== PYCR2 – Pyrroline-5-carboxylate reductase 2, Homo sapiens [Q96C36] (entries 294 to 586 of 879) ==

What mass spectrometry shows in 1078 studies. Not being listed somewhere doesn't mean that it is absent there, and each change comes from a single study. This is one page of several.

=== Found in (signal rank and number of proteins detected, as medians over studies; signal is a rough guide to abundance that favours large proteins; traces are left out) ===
* LPS141 cells  no. 1900 of 6600 (1 study)
* cholangiocytes  no. 2000 of 7500 (1 study)
* EOL-1 cells  no. 1800 of 5900 (1 study)
* ECRF24 cells  no. 1300 of 3300 (1 study)
* C1R cells  no. 1100 of 2200 (1 study)
* PC-3 cells  no. 1800 of 5800 (10 studies, middle half 1300 to 2000)
* colon organoids  no. 1700 of 5400 (2 studies)
* T-ALL cells  no. 1600 of 4800 (2 studies, 1000 to 2200)
* iPSC-derived myoblasts  no. 1800 of 5700 (1 study)
* P12-ICHIKAWA cells  no. 1300 of 3300 (1 study)
* iPSC-derived cardiomyocyte differentiation culture  no. 1600 of 4400 (1 study)
* NLF cells  no. 1400 of 3600 (1 study)
* Huh7 cells (Homo sapiens with Dengue virus)  no. 1000 of 1800 (1 study)
* OV81.2 cells  no. 2000 of 7200 (1 study)
* bone marrow plasma cells  no. 1700 of 4900 (2 studies, 1400 to 2000)
* SEM cells  no. 2200 of 8100 (1 study)
* MCF10A cells  no. 1600 of 4500 (10 studies, middle half 1400 to 1800)
* ovarian tumor  no. 2100 of 7300 (3 studies, 1900 to 2100)
* cultured adipocytes  no. 1900 of 6000 (1 study)
* Ewing sarcoma cells  no. 2100 of 7300 (1 study)
* NCI-H838 cells  no. 1300 of 3100 (1 study)
* MRC-5 cells (Homo sapiens with Simian adenovirus Y25 with Severe acute respiratory syndrome coronavirus 2)  no. 1900 of 5900 (1 study)
* iPSC-derived astrocytes (Homo sapiens with JC polyomavirus)  no. 2100 of 7600 (1 study)
* SUIT-2 cells  no. 1200 of 2300 (2 studies, 1100 to 1200)
* blastocyst  no. 1800 of 5800 (1 study)
* A549 cells  no. 1900 of 6300 (25 studies, middle half 1500 to 2600)
* MCF-7 cells  no. 1700 of 5000 (27 studies, middle half 1400 to 2300)
* NCI-H23 cells  no. 1900 of 6100 (2 studies, 1500 to 2300)
* KM12 cells  no. 1800 of 5500 (2 studies, 1700 to 1900)
* SW1990 cells  no. 2100 of 7000 (1 study)
* RCC4 cells  no. 2000 of 6300 (1 study)
* coronary artery endothelial cells  no. 1500 of 3900 (4 studies, 810 to 1700)
* HFFF-TERT fibroblasts (Homo sapiens with Vaccinia virus)  no. 2100 of 6900 (2 studies, 1800 to 2300)
* DAOY cells  no. 1900 of 5900 (2 studies, 1500 to 2300)
* iPSC-derived midbrain dopaminergic neurons  no. 2000 of 6800 (2 studies, 2000 to 2100)
* MKL-1 cells (Homo sapiens with Merkel cell polyomavirus)  no. 1500 of 3900 (1 study)
* MEL202 R625G-DEG cells  no. 2200 of 7900 (1 study)
* HFFF-TERT fibroblasts  no. 2100 of 6900 (2 studies, 1800 to 2300)
* pancreatic stroma  no. 1800 of 5300 (1 study)
* MRC-5 cells  no. 1900 of 5900 (1 study)
* fibroblasts  no. 1900 of 5700 (6 studies, 1300 to 3700)
* U251 cells  no. 1800 of 5400 (3 studies, 1300 to 1900)
* Huh1 cells  no. 1900 of 5900 (2 studies, 1700 to 2200)
* iPSC-derived midbrain progenitor cells  no. 2000 of 6700 (1 study)
* HPAF-II cells  no. 1600 of 3800 (2 studies, 1400 to 1700)
* BLM cells  no. 2200 of 7700 (1 study)
* CaOV3 cells  no. 1800 of 5000 (1 study)
* AML cells  no. 1900 of 5800 (4 studies, 1500 to 2400)
* NT2-D1 cells  no. 1800 of 4800 (1 study)
* UPMM2 cells  no. 1400 of 3000 (1 study)
* LN-229 cells  no. 1400 of 2900 (1 study)
* 451Lu cells  no. 1600 of 4000 (1 study)
* pancreatic stellate cells  no. 1700 of 4200 (1 study)
* SUIT-2.028 cells  no. 1100 of 1700 (1 study)
* Hs 578T cells  no. 1900 of 5600 (2 studies, 1400 to 2500)
* prostate tumor xenograft  no. 990 of 1500 (1 study)
* breast cell lines  no. 1200 of 2300 (1 study)
* SNU-C5 cells (Homo sapiens with Escherichia coli)  no. 2500 of 9100 (1 study)
* oocytes  no. 1100 of 1900 (1 study)
* SK-N-BE(2) cells (Homo sapiens with Human alphaherpesvirus 3)  no. 1900 of 5600 (1 study)
* hepatocyte-like cells  no. 1500 of 3300 (1 study)
* RS4;11 cells  no. 2000 of 5800 (1 study)
* podocytes  no. 1400 of 2900 (1 study)
* HAP1 cells  no. 2200 of 7000 (12 studies, middle half 1700 to 2700)
* iPSC-derived cardiomyocytes  no. 2000 of 6100 (6 studies, 840 to 3900)
* N/TERT keratinocytes  no. 1800 of 4700 (1 study)
* BT-549 cells  no. 2000 of 5900 (4 studies, 1300 to 2400)
* CCRF-CEM cells  no. 1600 of 3600 (1 study)
* bone marrow mesenchymal stem cells  no. 1700 of 4400 (2 studies, 1000 to 2500)
* breast tumor  no. 1700 of 4400 (4 studies, 1500 to 1800)
* intracellular in epithelial cells (Pseudomonas aeruginosa with Homo sapiens)  no. 1700 of 4200 (1 study)
* H1975 cells  no. 1400 of 3000 (1 study)
* RPE1 cells  no. 1600 of 3800 (4 studies, 930 to 1800)
* trophectoderm stem cells  no. 1500 of 3000 (1 study)
* HUVEC-CS cells  no. 2000 of 5900 (1 study)
* neuroepithelial stem cells  no. 1500 of 3200 (1 study)
* hTERT-BJ-5ta fibroblasts  no. 1300 of 2300 (1 study)
* dermal lymphatic endothelial cells  no. 1800 of 4600 (1 study)
* lung tumor  no. 1800 of 4700 (5 studies, 1200 to 2700)
* induced neurons  no. 2300 of 7600 (3 studies, 2100 to 2600)
* 92-1 cells  no. 1500 of 2900 (1 study)
* QH cells  no. 1600 of 3500 (1 study)
* ERα-CALUX cells  no. 1900 of 4700 (1 study)
* bone marrow reticulocytes  no. 1100 of 1700 (1 study)
* MOLT-16 cells  no. 1600 of 3400 (1 study)
* HPDE cells  no. 1400 of 2500 (1 study)
* luminal progenitor cells  no. 2100 of 5800 (1 study)
* prostate tumor orthograft (Homo sapiens with Mus musculus)  no. 1500 of 3000 (1 study)
* lung microvascular endothelial cells  no. 1900 of 4600 (1 study)
* BT-474 cells  no. 2100 of 5800 (4 studies, 770 to 2900)
* bile duct  no. 1900 of 4600 (1 study)
* H1299 cells  no. 2400 of 7300 (3 studies, 1300 to 3800)
* HCCLM3 cells  no. 2100 of 5800 (1 study)
* 3D bone model  no. 1600 of 3300 (1 study)
* H4 neuroglioma cells  no. 1600 of 3500 (1 study)
* mobilized peripheral blood CD34+ cells  no. 2500 of 8300 (1 study)
* blood outgrowth endothelial cells  no. 2500 of 8300 (1 study)
* RPTEC/TERT1 cells  no. 1600 of 3300 (2 studies)
* breast  no. 2100 of 5900 (1 study)
* CD34+ hematopoietic stem/progenitor cells  no. 2300 of 7000 (1 study)
* aortic smooth muscle cells  no. 2000 of 5300 (1 study)
* K029A cells  no. 2300 of 6600 (1 study)
* A549 cells (Homo sapiens with Influenza A virus)  no. 2400 of 7100 (4 studies, 1500 to 3600)
* Huh7 cells (Homo sapiens with Zika virus)  no. 1200 of 1800 (1 study)
* A549 cells (Homo sapiens with Severe acute respiratory syndrome coronavirus 2)  no. 1900 of 4500 (3 studies, 1100 to 2000)
* U2OS cells  no. 1900 of 4600 (18 studies, middle half 1500 to 2100)
* astrocytes  no. 2000 of 4800 (2 studies, 1100 to 2800)
* renal proximal tubular epithelial cells  no. 2500 of 7500 (1 study)
* A549 cells (Homo sapiens with Influenza B virus)  no. 2100 of 5300 (1 study)
* lung  no. 2200 of 5800 (5 studies, 930 to 5200)
* dermal fibroblasts  no. 2100 of 5700 (9 studies, middle half 1700 to 2200)
* activated CD4+ T cells  no. 1700 of 3400 (1 study)
* MDA-MB-231-LM2 cells  no. 2100 of 5600 (1 study)
* lymphoblastoid cells  no. 1700 of 3600 (2 studies, 1600 to 1800)
* SCC13 cells  no. 1900 of 4400 (1 study)
* medulloblastoma  no. 2500 of 7700 (2 studies, 2400 to 2600)
* trophectoderm-like cells  no. 2700 of 8600 (1 study)
* UT-7 cells  no. 2200 of 5900 (1 study)
* endothelial cells  no. 1900 of 4300 (1 study)
* SNU-C5 cells  no. 2600 of 8000 (1 study)
* SK-BR-3 cells  no. 2200 of 5600 (3 studies, 1500 to 2800)
* renal proximal tubular epithelial cells (Homo sapiens with BK polyomavirus)  no. 2500 of 7500 (1 study)
* SKOV3-IP1 cells  no. 2300 of 6300 (1 study)
* HFFF2 cells  no. 2400 of 6700 (1 study)
* KGN cells  no. 2000 of 4600 (2 studies, 1400 to 2500)
* synovial fibroblasts  no. 2200 of 6000 (1 study)
* medulloblastoma tumor  no. 2600 of 8300 (1 study)
* KARPAS-45 cells  no. 1700 of 3400 (1 study)
* NIH:OVCAR-3 cells  no. 2000 of 4900 (1 study)
* colorectal tumor  no. 2100 of 5100 (4 studies, 1800 to 2300)
* NCI-H1568 cells  no. 2500 of 7200 (1 study)
* NUGC cells  no. 1400 of 2200 (1 study)
* A1847 cells  no. 1900 of 4400 (1 study)
* tumor pericytes  no. 2200 of 5600 (1 study)
* SW480 and SW620 cells  no. 1800 of 3700 (1 study)
* UMRC-2 cells  no. 1400 of 2400 (1 study)
* pericytes  no. 2400 of 6500 (1 study)
* KBM-7 cells  no. 2600 of 7500 (1 study)
* aortic endothelial cells  no. 2300 of 6100 (2 studies, 1500 to 3200)
* iPSC-derived cardioids  no. 2000 of 4600 (1 study)
* pancreatic cancer cells  no. 2400 of 6300 (3 studies, 530 to 2500)
* OKF6/TERT1 cells  no. 1900 of 4100 (1 study)
* DU145 cells  no. 2400 of 6200 (2 studies, 2200 to 2500)
* PEER cells  no. 1800 of 3400 (1 study)
* AMO-1 cells  no. 1900 of 3900 (2 studies, 1800 to 2000)
* HaCaT cells  no. 2600 of 7100 (4 studies, 1300 to 2700)
* MCF7 and T47D cells  no. 2600 of 7400 (1 study)
* low-grade serous ovarian cancer cells  no. 1800 of 3400 (1 study)
* MKN cells  no. 1400 of 2200 (1 study)
* granulosa cells  no. 1900 of 4000 (4 studies, 1500 to 2500)
* UM-UC-3 cells  no. 2000 of 4100 (2 studies, 1000 to 2900)
* HLE-B3 cells  no. 2100 of 4600 (1 study)
* exocrine pancreas  no. 2300 of 5800 (2 studies, 1800 to 2900)
* intestinal epithelial cell monolayers  no. 2300 of 5500 (1 study)
* peripheral blood AML blasts  no. 2300 of 5500 (1 study)
* GAMG cells  no. 2600 of 7000 (2 studies)
* myospheres  no. 1500 of 2500 (1 study)
* A673 cells  no. 2400 of 5900 (2 studies, 1500 to 3200)
* IGROV1 cells  no. 2200 of 5200 (1 study)
* brainstem organoids  no. 1700 of 3000 (1 study)
* colorectal adenoma  no. 2200 of 5200 (2 studies, 2200 to 2300)
* 143B cells  no. 2100 of 4500 (1 study)
* peripheral blood leukemia cells  no. 2300 of 5600 (3 studies, 2300 to 2400)
* cortical neurons  no. 1400 of 2200 (1 study)
* ovarian clear cell carcinoma cells  no. 2400 of 6100 (1 study)
* double-positive cells  no. 2400 of 5800 (1 study)
* Burkitt lymphoma tumor  no. 2200 of 4900 (1 study)
* HBEC3-KT cells  no. 2100 of 4600 (1 study)
* RERF-LC-KJ cells  no. 1800 of 3300 (1 study)
* leukemic stem/progenitor cells  no. 2800 of 7800 (1 study)
* skin tumor  no. 2500 of 6500 (1 study)
* A549-ACE2 cells (Homo sapiens with Severe acute respiratory syndrome-related coronavirus)  no. 2400 of 5700 (1 study)
* GP2d cells  no. 2500 of 6200 (1 study)
* 786-O cells  no. 1500 of 2200 (1 study)
* A549-ACE2 cells  no. 2400 of 5700 (3 studies, 1200 to 3100)
* AGS cells  no. 2300 of 5300 (3 studies, 2200 to 2600)
* pericytes (Homo sapiens with Human immunodeficiency virus 1 with Severe acute respiratory syndrome coronavirus 2)  no. 2600 of 6500 (1 study)
* brain organoids (Homo sapiens with Oropouche virus)  no. 2300 of 5200 (1 study)
* brain endothelial cells  no. 2900 of 8500 (1 study)
* neurons  no. 2400 of 5800 (1 study)
* HGEK-16 gingival keratinocytes (Homo sapiens with Aggregatibacter aphrophilus with Aggregatibacter actinomycetemcomitans)  no. 1800 of 3300 (1 study)
* LNCaP AI cells  no. 2600 of 6700 (1 study)
* brain microvascular endothelial cells  no. 2300 of 5100 (4 studies, 1600 to 2400)
* kidney tubular epithelial cells  no. 3100 of 9200 (1 study)
* ovarian carcinoma  no. 2100 of 4400 (1 study)
* neural stem cell spheroids  no. 1700 of 2600 (1 study)
* MDA-MB-415 cells  no. 2000 of 4000 (1 study)
* NALM-6 cells  no. 2900 of 8100 (1 study)
* LOUCY cells  no. 1900 of 3600 (1 study)
* cardiac endothelial cells  no. 3000 of 8400 (1 study)
* internal thoracic artery endothelial cells  no. 1800 of 3000 (1 study)
* UPMD2 cells  no. 1800 of 3200 (1 study)
* SW48 cells  no. 1900 of 3400 (1 study)
* kidney endothelial cells  no. 3000 of 8500 (1 study)
* urothelial cells  no. 2800 of 7500 (1 study)
* mammary xenograft tumor (Homo sapiens with Mus musculus)  no. 2900 of 8100 (1 study)
* urothelial cells (Homo sapiens with BK polyomavirus)  no. 2800 of 7500 (1 study)
* skin organoid epidermis  no. 2800 of 7100 (1 study)
* craniopharyngioma  no. 2000 of 3600 (1 study)
* Tig120 fibroblasts  no. 1900 of 3500 (1 study)
* melanoma  no. 2800 of 7400 (2 studies, 2100 to 3500)
* placenta barrier model  no. 2800 of 7000 (1 study)
* ARPE-19 cells  no. 2700 of 6600 (2 studies, 2100 to 3300)
* HGEK-16 gingival keratinocytes (Homo sapiens with Aggregatibacter actinomycetemcomitans)  no. 1900 of 3300 (1 study)
* pancreatic duct-like organoids  no. 2400 of 5200 (2 studies, 2200 to 2600)
* HGEK-16 gingival keratinocytes (Homo sapiens with Aggregatibacter aphrophilus)  no. 1900 of 3300 (1 study)
* pericytes (Homo sapiens with Severe acute respiratory syndrome coronavirus 2)  no. 2700 of 6500 (1 study)
* OCI-Ly1 cells  no. 3000 of 7900 (1 study)
* intestinal organoid monolayers (Homo sapiens with microbial community)  no. 2700 of 6300 (1 study)
* HSB-2 cells  no. 1900 of 3300 (1 study)
* A549-ACE2 cells (Homo sapiens with Severe acute respiratory syndrome coronavirus 2)  no. 2500 of 5700 (3 studies, 1300 to 3400)
* WM-266-4 cells  no. 1700 of 2500 (1 study)
* SUP-T1 cells  no. 1700 of 2700 (2 studies, 1500 to 2000)
* liver endothelial cells  no. 3100 of 8400 (1 study)
* TEX cells  no. 2800 of 6800 (1 study)
* adipose-derived stem cells  no. 1900 of 3100 (1 study)
* iPSC-derived dopaminergic neurons  no. 3200 of 8800 (1 study)
* pancreatic neuroendocrine neoplasm  no. 2800 of 7000 (1 study)
* osteoblasts  no. 2900 of 7100 (1 study)
* WaGa cells (Homo sapiens with Merkel cell polyomavirus)  no. 2200 of 4200 (1 study)
* IMR-32 cells  no. 1900 of 3200 (1 study)
* glioblastoma primary cells  no. 1900 of 3200 (1 study)
* HMEC-1 cells  no. 2000 of 3300 (1 study)
* HGEK-16 gingival keratinocytes  no. 1900 of 3100 (1 study)
* HPAC cells  no. 2300 of 4300 (2 studies, 1300 to 3200)
* HK-2 cells (Homo sapiens with Severe acute respiratory syndrome coronavirus 2)  no. 2300 of 4300 (1 study)
* lung endothelial cells  no. 3200 of 8500 (1 study)
* hESC-derived organoids  no. 2900 of 7200 (1 study)
* endothelial colony forming cells  no. 3200 of 8300 (1 study)
* A549-hACE2 cells (Homo sapiens with Severe acute respiratory syndrome coronavirus 2)  no. 2900 of 6700 (1 study)
* articular chondrocytes  no. 3000 of 7200 (1 study)
* urothelial tumoroids  no. 2200 of 3800 (1 study)
* myoblasts  no. 2100 of 3400 (1 study)
* skin fibroblasts  no. 2400 of 4400 (7 studies, 1800 to 4100)
* pancreatic tumor  no. 3200 of 8200 (2 studies, 3200 to 3300)
* A549-hACE2 cells  no. 2900 of 6700 (1 study)
* osteosarcoma cells  no. 3000 of 7100 (1 study)
* coronary artery smooth muscle cells  no. 2200 of 3600 (2 studies, 2100 to 2200)
* AML blasts  no. 2700 of 5800 (2 studies, 2400 to 3100)
* Panc 10.05 cells  no. 2700 of 5500 (1 study)
* cortical organoids  no. 2500 of 4900 (4 studies, 1600 to 3000)
* ALL-SIL cells  no. 2100 of 3300 (1 study)
* esophagus  no. 2800 of 6000 (1 study)
* hTERT RPE-1 cells  no. 3100 of 7100 (3 studies, 2400 to 3700)
* U1 cells (Homo sapiens with Human immunodeficiency virus 1)  no. 2900 of 6400 (1 study)
* colon mucosa  no. 2600 of 4900 (1 study)
* skeletal muscle myotubes  no. 2200 of 3400 (2 studies, 2100 to 2200)
* cardiac microtissue  no. 2100 of 3300 (1 study)
* myoblasts (Homo sapiens with Zika virus)  no. 2100 of 3300 (1 study)
* SK-MEL-239 cells  no. 2500 of 4700 (1 study)
* iPSC-derived microglia  no. 3000 of 6700 (2 studies, 2800 to 3200)
* LS1034 cells  no. 3300 of 7900 (1 study)
* iPSC-derived neural cells  no. 3400 of 8300 (1 study)
* ML-2 cells  no. 2900 of 5800 (1 study)
* kidney  no. 3000 of 6400 (1 study)
* pluripotent stem cell-derived neurons  no. 2400 of 4100 (1 study)
* meibomian gland carcinoma cells  no. 2300 of 3800 (1 study)
* cardiac organoids  no. 2700 of 5000 (2 studies, 2100 to 3200)
* frontal lobe  no. 2100 of 3000 (1 study)
* bronchoalveolar lavage fluid  no. 2600 of 4600 (1 study)
* Kasumi-1 cells  no. 2600 of 4500 (3 studies, 2500 to 2700)
* iPSC-derived neuronal cells  no. 3300 of 7600 (1 study)
* prefrontal cortex  no. 3500 of 8500 (1 study)
* bone marrow mesenchymal progenitor cells  no. 2300 of 3500 (1 study)
* BT40 cells  no. 2600 of 4600 (1 study)
* endometrium  no. 2400 of 4000 (1 study)
* CD34+ bone marrow cells  no. 2500 of 4100 (1 study)
* colon  no. 2600 of 4600 (4 studies, 2300 to 3400)
* NCI-H292 cells  no. 3000 of 6000 (1 study)
* H226 cells  no. 2200 of 3100 (1 study)
* transplanted colon organoids  no. 2700 of 4700 (1 study)
* myotubes  no. 2400 of 3700 (2 studies, 1600 to 3200)
* naive T cells  no. 2900 of 5400 (1 study)
* oral squamous cell carcinoma  no. 2700 of 4600 (1 study)
* heart left ventricle  no. 3300 of 6800 (2 studies, 3000 to 3600)
* pancreatic islets  no. 3000 of 5800 (2 studies, 2900 to 3200)
* OVCAR-8 cells  no. 3200 of 6300 (2 studies, 2100 to 4400)
* A549 cells (Homo sapiens with Human adenovirus C serotype 5)  no. 3000 of 5600 (1 study)
* induced regulatory T cells  no. 2400 of 3500 (1 study)
* SK-OV-3 cells  no. 2800 of 4900 (2 studies, 2300 to 3300)
* HFF cells infected with parasites (Toxoplasma gondii with Homo sapiens)  no. 2600 of 4000 (1 study)
* limbal epithelial stem cells  no. 2600 of 4100 (1 study)
* substantia nigra  no. 2900 of 5000 (2 studies)
* Ewing sarcoma xenograft tumors (Homo sapiens with Mus musculus)  no. 3100 of 5600 (1 study)
* LM2 cells  no. 3600 of 7400 (1 study)
* HCT-15 cells  no. 3200 of 5900 (2 studies, 2000 to 4400)
* peripheral blood leukocytes  no. 2700 of 4100 (1 study)
* HFFF-TERT fibroblasts (Homo sapiens with human cytomegalovirus)  no. 3200 of 5800 (1 study)
* U937 cells  no. 3300 of 5800 (5 studies, 1600 to 5000)
* vertebra bone marrow  no. 3200 of 5400 (1 study)
* organotypic epidermis  no. 3500 of 6700 (1 study)
* dental pulp stem cells  no. 2900 of 4400 (1 study)
* fibroblasts (Homo sapiens with Murine respirovirus)  no. 3700 of 7300 (1 study)